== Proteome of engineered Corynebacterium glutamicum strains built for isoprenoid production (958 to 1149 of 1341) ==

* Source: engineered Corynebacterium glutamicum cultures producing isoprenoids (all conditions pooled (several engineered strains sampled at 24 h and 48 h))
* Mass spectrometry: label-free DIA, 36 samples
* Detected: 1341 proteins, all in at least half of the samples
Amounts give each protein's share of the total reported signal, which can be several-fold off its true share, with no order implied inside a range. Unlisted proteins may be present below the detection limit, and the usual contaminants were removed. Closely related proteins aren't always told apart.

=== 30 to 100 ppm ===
Gene	Accession	Description
acyP	A4QFD3	Acylphosphatase
atpB	A4QDG7	ATP synthase subunit a
cgR_0058	A4Q9X6	PPM-type phosphatase domain-containing protein
cgR_0080	A4Q9Z8	Uncharacterized protein
cgR_0081	A4Q9Z9	Tautomerase_3 domain-containing protein
cgR_0111	A4QA29	Uncharacterized protein
cgR_0115	A4QIG8	HTH lacI-type domain-containing protein
cgR_0272	A4QAI9	Uncharacterized protein
cgR_0279	A4QAJ6	ABC transporter domain-containing protein
cgR_0291	A4QAK8	Molybdopterin molybdenumtransferase
cgR_0301	A4QAL8	Uncharacterized protein
cgR_0365	A4QAT2	Peptidoglycan glycosyltransferase
cgR_0371	A4QAT8	HTH marR-type domain-containing protein
cgR_0426	A4QAZ3	Uncharacterized protein
cgR_0442	A4QB09	HTH cro/C1-type domain-containing protein
cgR_0511	A4QB82	ResB domain-containing protein
cgR_0528	A4QB99	Uncharacterized protein
cgR_0590	A4QBG1	Uncharacterized protein
cgR_0594	A4QBG6	DUF2154 domain-containing protein
cgR_0672	A4QBP6	YkuD domain-containing protein
cgR_0727	A4QBV1	Uncharacterized protein
cgR_0746	A4QBX1	HTH marR-type domain-containing protein
cgR_0755	A4QBY0	bPH_2 domain-containing protein
cgR_0762	A4QBY7	Putative tRNA (cytidine(34)-2'-O)-methyltransferase
cgR_0794	A4QC19	Fe/B12 periplasmic-binding domain-containing protein
cgR_0799	A4QC24	RDD domain-containing protein
cgR_0807	A4QC32	M20_dimer domain-containing protein
cgR_0853	A4QC78	Uncharacterized protein
cgR_0876	A4QCA2	RNA polymerase sigma factor
cgR_0886	A4QCB2	RCK N-terminal domain-containing protein
cgR_0900	A4QCC6	Uncharacterized protein
cgR_0940	A4QCG7	Uncharacterized protein
cgR_0949	A4QCH6	Uncharacterized protein
cgR_0978	A4QCK6	HTH tetR-type domain-containing protein
cgR_1015	A4QCP4	Redoxin domain-containing protein
cgR_1056	A4QCT5	Glutathione hydrolase proenzyme
cgR_1059	A4QCT8	HTH tetR-type domain-containing protein
cgR_1083	A4QCW2	Phospho-2-dehydro-3-deoxyheptonate aldolase
cgR_1084	A4QCW3	Isoprenyl transferase
cgR_1093	A4QCX2	AHS2 domain-containing protein
cgR_1110	A4QCZ0	Uncharacterized protein
cgR_1111	A4QCZ1	Uncharacterized protein
cgR_1141	A4QD22	Uncharacterized protein
cgR_1147	A4QD28	Uncharacterized protein
cgR_1168	A4QD49	ABC transporter domain-containing protein
cgR_1177	A4QD58	Uncharacterized protein
cgR_1180	A4QD61	Uncharacterized protein
cgR_1209	A4QD90	CBS domain-containing protein
cgR_1231	A4QDB3	ABC transmembrane type-1 domain-containing protein
cgR_1235	A4QDB7	Nudix hydrolase domain-containing protein
cgR_1243	A4QDC5	Uncharacterized protein
cgR_1251	A4QDD3	HTH marR-type domain-containing protein
cgR_1264	A4QDE6	Uncharacterized protein
cgR_1270	A4QDF2	MoCF_biosynth domain-containing protein
cgR_1273	A4QDF5	Uncharacterized protein
cgR_1296	A4QDI0	Thiamine_BP domain-containing protein
cgR_1298	A4QDI2	Bac_luciferase domain-containing protein
cgR_1305	A4QDI9	Uncharacterized protein
cgR_1306	A4QDJ0	Thump_like domain-containing protein
cgR_1343	A4QDM7	Uncharacterized protein
cgR_1366	A4QDQ1	Uncharacterized protein
cgR_1370	A4QDQ5	Isochorismate synthase
cgR_1385	A4QDS3	Uncharacterized protein
cgR_1437	A4QDX6	DNA helicase
cgR_1473	A4QE05	S4 domain-containing protein
cgR_1477	A4QE09	Uncharacterized protein
cgR_1479	A4QE11	Nudix hydrolase domain-containing protein
cgR_1496	A4QE28	Na_H_Exchanger domain-containing protein
cgR_1508	A4QE34	Uncharacterized protein
cgR_1514	A4QE40	4HBT domain-containing protein
cgR_1545	A4QE71	TP_methylase domain-containing protein
cgR_1559	A4QE85	M18 family aminopeptidase
cgR_1592	A4QEB8	NfeD domain-containing protein
cgR_1600	A4QEC6	Uncharacterized protein
cgR_1607	A4QED3	Uncharacterized protein
cgR_1618	A4QEE4	ABC transporter domain-containing protein
cgR_1677	A4QEK4	Shikimate dehydrogenase (NADP(+))
cgR_1681	A4QEK8	AAA domain-containing protein
cgR_1690	A4QEL7	Bac_luciferase domain-containing protein
cgR_1709	A4QEN7	Uncharacterized protein
cgR_1753	A4QET1	Uncharacterized protein
cgR_1754	A4QET2	Uncharacterized protein
cgR_1761	A4QET9	HTH deoR-type domain-containing protein
cgR_1762	A4QEU0	Uncharacterized protein
cgR_1775	A4QEV3	Uncharacterized protein
cgR_1781	A4QEV9	PBPb domain-containing protein
cgR_1807	A4QEY5	Riboflavin biosynthesis protein
cgR_1831	A4QF09	Hydrolase_4 domain-containing protein
cgR_1838	A4QF16	Uncharacterized protein
cgR_1862	A4QF40	Signal peptidase I
cgR_1863	A4QF41	Fe/B12 periplasmic-binding domain-containing protein
cgR_1931	A4QFB0	S1 motif domain-containing protein
cgR_1963	A4QFE4	Uncharacterized protein
cgR_1968	A4QFE9	M20_dimer domain-containing protein
cgR_1992	A4QFH3	Methyltransf_25 domain-containing protein
cgR_1998	A4QFH9	Fe/B12 periplasmic-binding domain-containing protein
cgR_2017	A4QFJ9	Uncharacterized protein
cgR_2020	A4QFK2	Pseudouridine synthase
cgR_2023	A4QFK5	Uncharacterized protein
cgR_2050	A4QFN3	Uncharacterized protein
cgR_2053	A4QFN6	Methylenetetrahydrofolate reductase
cgR_2056	A4QFN9	Rv2175c_C domain-containing protein
cgR_2086	A4QFS0	Uncharacterized protein
cgR_2124	A4QFW0	Uncharacterized protein
cgR_2130	A4QFW6	Uncharacterized protein
cgR_2148	A4QFY4	Uncharacterized protein
cgR_2156	A4QFZ2	KH type-2 domain-containing protein
cgR_2167	A4QG03	Uncharacterized protein
cgR_2217	A4QG55	Uncharacterized protein
cgR_2233	A4QG71	Uncharacterized protein
cgR_2272	A4QGB0	Uncharacterized protein
cgR_2275	A4QGB3	AB hydrolase-1 domain-containing protein
cgR_2340	A4QGH9	ABC transmembrane type-1 domain-containing protein
cgR_2350	A4QGI9	Uncharacterized protein
cgR_2394	A4QGN6	Uronate isomerase
cgR_2411	A4QGQ3	Uncharacterized protein
cgR_2416	A4QGQ8	Lactamase_B domain-containing protein
cgR_2431	A4QGS3	Cytochrome c oxidase subunit 1
cgR_2433	A4QGS6	Ferritin
cgR_2451	A4QGU5	Uncharacterized protein
cgR_2474	A4QGW9	Uncharacterized protein
cgR_2494	A4QGY9	Glutathione peroxidase
cgR_2505	A4QH00	HIT domain-containing protein
cgR_2528	A4QH23	Uncharacterized protein
cgR_2531	A4QH26	Alpha,alpha-trehalose-phosphate synthase (ADP-forming)
cgR_2532	A4QH27	Uncharacterized protein
cgR_2547	A4QH42	Uncharacterized protein
cgR_2548	A4QH43	Glyco_hydro_32N domain-containing protein
cgR_2568	A4QH64	Uncharacterized protein
cgR_2615	A4QHB3	Aldedh domain-containing protein
cgR_2621	A4QHB9	DO-GTPase2 domain-containing protein
cgR_2623	A4QHC1	Uncharacterized protein
cgR_2648	A4QHE7	Uncharacterized protein
cgR_2654	A4QHF3	Protein kinase domain-containing protein
cgR_2671	A4QHH0	Uncharacterized protein
cgR_2682	A4QHI1	FAD-binding FR-type domain-containing protein
cgR_2695	A4QHJ5	PKS_ER domain-containing protein
cgR_2727	A4QHM7	Uncharacterized protein
cgR_2763	A4QHR6	DUF732 domain-containing protein
cgR_2779	A4QHT2	Uncharacterized protein
cgR_2868	A4QI22	Replicative DNA helicase
cgR_2937	A4QI93	Uncharacterized protein
cgR_2970	A4QIC7	HMA domain-containing protein
cgR_2973	A4QID0	UPF0301 protein cgR_2973
cgR_2974	A4QID1	HDc domain-containing protein
cgR_2978	A4QID5	Uncharacterized protein
cgR_2987	A4QIE4	Membrane protein insertase YidC
coaA	A4QCW5	Pantothenate kinase
cobT	A4QFR5	Nicotinate-nucleotide--dimethylbenzimidazole phosphoribosyltransferase
dnaA	A4Q9R9	Chromosomal replication initiator protein DnaA
dnaG	A4QFX6	DNA primase
glnE	A4QFT9	Bifunctional glutamine synthetase adenylyltransferase/adenylyl-removing enzyme
lgt	A4QFF5	Phosphatidylglycerol--prolipoprotein diacylglyceryl transferase
menD	A4QBE1	2-succinyl-5-enolpyruvyl-6-hydroxy-3-cyclohexene-1-carboxylate synthase
miaB	A4QEV7	tRNA-2-methylthio-N(6)-dimethylallyladenosine synthase
mnmA	A4QDK1	tRNA-specific 2-thiouridylase MnmA
moaC	A4QAK7	Cyclic pyranopterin monophosphate synthase
mshA	A4QB40	D-inositol 3-phosphate glycosyltransferase
nrdR	A4QET6	Transcriptional repressor NrdR
purE	A4QC59	N5-carboxyaminoimidazole ribonucleotide mutase
purN	A4QCK3	Phosphoribosylglycinamide formyltransferase
pyrB	A4QEI7	Aspartate carbamoyltransferase catalytic subunit
radA	A4QH65	DNA repair protein RadA
rsmA	A4QCP0	Ribosomal RNA small subunit methyltransferase A
smc	A4QFD2	Chromosome partition protein Smc
smpB	A4QCD6	SsrA-binding protein
thyX	A4QEX9	Flavin-dependent thymidylate synthase
truB	A4QEY6	tRNA pseudouridine synthase B

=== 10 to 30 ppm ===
Gene name	Accession	Name
cgR_0440	A4QB07	UTP--glucose-1-phosphate uridylyltransferase
cgR_0498	A4QB69	Uncharacterized protein
cgR_0628	A4QBK2	Uncharacterized protein
cgR_0720	A4QBU4	Uncharacterized protein
cgR_0747	A4QBX2	NAD(P)-bd_dom domain-containing protein
cgR_0874	A4QCA0	Abasic site processing protein
cgR_1007	A4QCN6	Uncharacterized protein
cgR_1047	A4QCS6	ABC transporter domain-containing protein
cgR_1155	A4QD36	Lactamase_B domain-containing protein
cgR_1228	A4QDA9	AB hydrolase-1 domain-containing protein
cgR_1275	A4QDF7	Molybdopterin molybdenumtransferase
cgR_1346	A4QDN1	Uncharacterized protein
cgR_1399	A4QDT8	DhaL domain-containing protein
cgR_1590	A4QEB6	Uncharacterized protein
cgR_1738	A4QER6	Inositol-1-monophosphatase
cgR_1847	A4QF25	ABC transporter domain-containing protein
cgR_1979	A4QFG0	Uncharacterized protein
cgR_2005	A4QFI6	Bac_luciferase domain-containing protein
cgR_2488	A4QGY3	SCP_3 domain-containing protein
cgR_2607	A4QHA5	DUF4178 domain-containing protein
cgR_2697	A4QHJ7	Uncharacterized protein
cgR_2735	A4QHN6	Uncharacterized protein
dapD	A4QD70	2,3,4,5-tetrahydropyridine-2,6-dicarboxylate N-succinyltransferase
ureA	A4QA21	Urease subunit gamma